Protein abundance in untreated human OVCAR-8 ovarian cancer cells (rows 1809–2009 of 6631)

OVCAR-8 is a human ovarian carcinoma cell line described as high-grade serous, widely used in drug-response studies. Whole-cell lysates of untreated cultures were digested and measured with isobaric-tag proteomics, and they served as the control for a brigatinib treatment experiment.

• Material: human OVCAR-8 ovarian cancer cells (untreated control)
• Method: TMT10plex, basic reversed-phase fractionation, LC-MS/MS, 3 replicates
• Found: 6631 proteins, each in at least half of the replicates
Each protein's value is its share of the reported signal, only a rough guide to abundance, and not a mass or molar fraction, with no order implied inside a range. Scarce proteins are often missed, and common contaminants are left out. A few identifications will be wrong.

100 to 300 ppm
gene,description
AAK1,AP2-associated protein kinase 1
AARSD1,Alanyl-tRNA editing protein Aarsd1
ACAA1,"3-ketoacyl-CoA thiolase, peroxisomal"
ACOT9,"Acyl-coenzyme A thioesterase 9, mitochondrial"
ACTR2,Actin-related protein 2
ADH5,Alcohol dehydrogenase class-3
AIP,AH receptor-interacting protein
AMOTL2,Angiomotin-like protein 2
ANXA4,Annexin A4
AP1G1,AP-1 complex subunit gamma-1
ARF4,ADP-ribosylation factor 4
ARFGEF2,Brefeldin A-inhibited guanine nucleotide-exchange protein 2
ARID1A,AT-rich interactive domain-containing protein 1A
ARMC1,Armadillo repeat-containing protein 1
ARMC6,Armadillo repeat-containing protein 6
ARPC1B,Actin-related protein 2/3 complex subunit 1B
ASCC3,Activating signal cointegrator 1 complex subunit 3
ASH2L,Set1/Ash2 histone methyltransferase complex subunit ASH2
ATAD3A,ATPase family AAA domain-containing protein 3A
ATG3,Ubiquitin-like-conjugating enzyme ATG3
ATP6V1H,V-type proton ATPase subunit H
BIRC5,Baculoviral IAP repeat-containing protein 5
BRAP,BRCA1-associated protein
CAMSAP2,Calmodulin-regulated spectrin-associated protein 2
CASP3,Caspase-3
CBFB,Core-binding factor subunit beta
CBL,E3 ubiquitin-protein ligase CBL
CD2BP2,CD2 antigen cytoplasmic tail-binding protein 2
CD81,CD81 antigen
CDC27,Cell division cycle protein 27 homolog
CENPE,Centromere-associated protein E
CENPF,Centromere protein F
CISD1,CDGSH iron-sulfur domain-containing protein 1
CMTR1,Cap-specific mRNA (nucleoside-2'-O-)-methyltransferase 1
COLGALT1,Procollagen galactosyltransferase 1
COPS6,COP9 signalosome complex subunit 6
CPPED1,Serine/threonine-protein phosphatase CPPED1
CPSF3,Cleavage and polyadenylation specificity factor subunit 3
CSK,Tyrosine-protein kinase CSK
CTCF,Transcriptional repressor CTCF
CUL4B,Cullin-4B
DBT,"Lipoamide acyltransferase component of branched-chain alpha-keto acid dehydrogenase complex, mitochondrial"
DCTN4,Dynactin subunit 4
DDAH2,Putative hydrolase DDAH2
DDX47,Probable ATP-dependent RNA helicase DDX47
DDX51,ATP-dependent RNA helicase DDX51
DFFA,DNA fragmentation factor subunit alpha
DHX8,ATP-dependent RNA helicase DHX8
DIP2B,Disco-interacting protein 2 homolog B
DNAJC2,DnaJ homolog subfamily C member 2
DPYS/DPYSL3,Dihydropyrimidinase
DRG1,Developmentally-regulated GTP-binding protein 1
DSG2,Desmoglein-2
DTYMK,Thymidylate kinase
DYNLRB2/DYNLRB1,Dynein light chain roadblock-type 2
ECI2,Enoyl-CoA delta isomerase 2
ECT2,Protein ECT2
EIF2B1,Translation initiation factor eIF2B subunit alpha
ERP44,Endoplasmic reticulum resident protein 44
EXOC1,Exocyst complex component 1
EXOC6B,Exocyst complex component 6B
FAHD2A/FAHD2B,"Oxaloacetate tautomerase FAHD2A, mitochondrial"
FAM162A,Protein FAM162A
FAM50A,Protein FAM50A
FDPS,Farnesyl pyrophosphate synthase
FNTA,Protein farnesyltransferase/geranylgeranyltransferase type-1 subunit alpha
FTH1,Ferritin heavy chain
FYCO1,FYVE and coiled-coil domain-containing protein 1
GAK,Cyclin-G-associated kinase
GALK1,Galactokinase
GATD3,"Glutamine amidotransferase-like class 1 domain-containing protein 3, mitochondrial"
GCLC,Glutamate--cysteine ligase catalytic subunit
GLYR1,Cytokine-like nuclear factor N-PAC
GMFB,Glia maturation factor beta
GPS1,COP9 signalosome complex subunit 1
GRK3/GRK2,G protein-coupled receptor kinase 3
GTSE1,G2 and S phase-expressed protein 1
H1-0,Histone H1.0
HEBP2,Heme-binding protein 2
HGS,Hepatocyte growth factor-regulated tyrosine kinase substrate
HMGB3,High mobility group protein B3
HMGN2,Non-histone chromosomal protein HMG-17
HOOK3,Protein Hook homolog 3
HSD17B11,Estradiol 17-beta-dehydrogenase 11
IDH1,Isocitrate dehydrogenase [NADP] cytoplasmic
IKBIP,Inhibitor of nuclear factor kappa-B kinase-interacting protein
ILVBL,2-hydroxyacyl-CoA lyase 2
KEAP1,Kelch-like ECH-associated protein 1
KIF1C,Kinesin-like protein KIF1C
KIF21A,Kinesin-like protein KIF21A
KYAT3,Kynurenine--oxoglutarate transaminase 3
LAMB2,Laminin subunit beta-2
LANCL2,LanC-like protein 2
LDLR,Low-density lipoprotein receptor
LIG3,DNA ligase 3
LRPAP1,Alpha-2-macroglobulin receptor-associated protein
MAN2A1,Alpha-mannosidase 2
MAT2B,Methionine adenosyltransferase 2 subunit beta
MCAT,"Malonyl-CoA-acyl carrier protein transacylase, mitochondrial"
MED17,Mediator of RNA polymerase II transcription subunit 17
MICALL1,MICAL-like protein 1
MORF4L1,Mortality factor 4-like protein 1
MRPL46,Large ribosomal subunit protein mL46
MTA1,Metastasis-associated protein MTA1
MTOR,Serine/threonine-protein kinase mTOR
NAXE,NAD(P)H-hydrate epimerase
NECTIN2,Nectin-2
NNMT,Nicotinamide N-methyltransferase
NPEPL1,Probable aminopeptidase NPEPL1
NUCB2,Nucleobindin-2
NUP160,Nuclear pore complex protein Nup160
NUP54,Nucleoporin p54
NUSAP1,Nucleolar and spindle-associated protein 1
NVL,Nuclear valosin-containing protein-like
OPA1,"Dynamin-like GTPase OPA1, mitochondrial"
ORC2,Origin recognition complex subunit 2
PANK4,4'-phosphopantetheine phosphatase
PBK,Lymphokine-activated killer T-cell-originated protein kinase
PCID2,PCI domain-containing protein 2
PCYT1A/PCYT1B,Choline-phosphate cytidylyltransferase A
PDIA5,Protein disulfide-isomerase A5
PDXDC1/PDXDC2P,Pyridoxal-dependent decarboxylase domain-containing protein 1
PDXK,Pyridoxal kinase
PELP1,"Proline-, glutamic acid- and leucine-rich protein 1"
PGRMC1,Membrane-associated progesterone receptor component 1
PIP5K1A/PIP5K1B,Phosphatidylinositol 4-phosphate 5-kinase type-1 alpha
POGZ,Pogo transposable element with ZNF domain
POLR1B,DNA-directed RNA polymerase I subunit RPA2
PPAT,Amidophosphoribosyltransferase
PPM1B,Protein phosphatase 1B
PPP4R2,Serine/threonine-protein phosphatase 4 regulatory subunit 2
PRDX4,Peroxiredoxin-4
PRKCD,Protein kinase C delta type
PRPF4,U4/U6 small nuclear ribonucleoprotein Prp4
PSMA3,Proteasome subunit alpha type-3
PSMB7,Proteasome subunit beta type-7
PSMD4,26S proteasome non-ATPase regulatory subunit 4
PTCD3,Small ribosomal subunit protein mS39
QKI,KH domain-containing RNA-binding protein QKI
RAB3GAP2,Rab3 GTPase-activating protein non-catalytic subunit
RAB5A,Ras-related protein Rab-5A
RAB5B,Ras-related protein Rab-5B
RANBP9,Ran-binding protein 9
RAP1GDS1,Rap1 GTPase-GDP dissociation stimulator 1
RARS2,"Probable arginine--tRNA ligase, mitochondrial"
RFC2,Replication factor C subunit 2
RFC4,Replication factor C subunit 4
RHOT2,Mitochondrial Rho GTPase 2
RPL14,Large ribosomal subunit protein eL14
RPL26,Large ribosomal subunit protein uL24
RPL30,Large ribosomal subunit protein eL30
RPP30,Ribonuclease P protein subunit p30
RRAS2,Ras-related protein R-Ras2
RTRAF,"RNA transcription, translation and transport factor protein"
RUFY1,RUN and FYVE domain-containing protein 1
SAP18,Histone deacetylase complex subunit SAP18
SAP30BP,SAP30-binding protein
SAR1A,Small COPII coat GTPase SAR1A
SARNP,SAP domain-containing ribonucleoprotein
SCCPDH,Saccharopine dehydrogenase-like oxidoreductase
SCYL2,SCY1-like protein 2
SDHB,"Succinate dehydrogenase [ubiquinone] iron-sulfur subunit, mitochondrial"
SGTA,Small glutamine-rich tetratricopeptide repeat-containing protein alpha
SH2D4A,SH2 domain-containing protein 4A
SH3GLB2,Endophilin-B2
SMARCB1,SWI/SNF-related matrix-associated actin-dependent regulator of chromatin subfamily B member 1
SMPD4,Sphingomyelin phosphodiesterase 4
SNX2,Sorting nexin-2
SRPRA,Signal recognition particle receptor subunit alpha
SRRM1,Serine/arginine repetitive matrix protein 1
STAG2,Cohesin subunit SA-2
STAU2,Double-stranded RNA-binding protein Staufen homolog 2
SUPV3L1,"ATP-dependent RNA helicase SUPV3L1, mitochondrial"
SURF6,Surfeit locus protein 6
TBC1D4,TBC1 domain family member 4
TEAD1,Transcriptional enhancer factor TEF-1
TERF2,Telomeric repeat-binding factor 2
TGFB1I1,Transforming growth factor beta-1-induced transcript 1 protein
TMED9,Transmembrane emp24 domain-containing protein 9
TNPO2,Transportin-2
TOE1,Target of EGR1 protein 1
TRIM33,E3 ubiquitin-protein ligase TRIM33
TRIM58,E3 ubiquitin-protein ligase TRIM58
TRIP13,Pachytene checkpoint protein 2 homolog
TSG101,Tumor susceptibility gene 101 protein
TSN,Translin
UBE2V1,Ubiquitin-conjugating enzyme E2 variant 1
UBE2Z,Ubiquitin-conjugating enzyme E2 Z
UBXN7,UBX domain-containing protein 7
USP11,Ubiquitin carboxyl-terminal hydrolase 11
USP47,Ubiquitin carboxyl-terminal hydrolase 47
VPS16,Vacuolar protein sorting-associated protein 16 homolog
WASHC4,WASH complex subunit 4
WDR36,WD repeat-containing protein 36
WDR46,WD repeat-containing protein 46
WDR75,WD repeat-containing protein 75
WDR77,Methylosome protein WDR77
YAP1,Transcriptional coactivator YAP1
ZC3HC1,Zinc finger C3HC-type protein 1
ZPR1,Zinc finger protein ZPR1
ZRANB2,Zinc finger Ran-binding domain-containing protein 2